**PA14_53840 DUF3509 domain-containing protein, Pseudomonas aeruginosa**

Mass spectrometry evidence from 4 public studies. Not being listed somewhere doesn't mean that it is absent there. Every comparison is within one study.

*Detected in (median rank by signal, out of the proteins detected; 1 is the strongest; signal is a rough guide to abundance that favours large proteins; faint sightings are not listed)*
- cultured cells; rank 1400 of 2400 (2 studies, 1300 to 1600)

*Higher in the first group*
- Pseudomonas aeruginosa UCBPP-PA14 cells in MOPS minimal medium | nutrient-replete growth vs 48 h nitrogen starvation | 19× (n=4)

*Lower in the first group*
- Pseudomonas aeruginosa PA14 liquid cultures | 3 h vs 1 h of growth | 2.9× (n=4)
- Pseudomonas aeruginosa PA14 liquid cultures | 6 h vs 1 h of growth | 3.5× (n=4)
- Pseudomonas aeruginosa PA14 liquid cultures | 10 h vs 1 h of growth | 2.5× (n=4)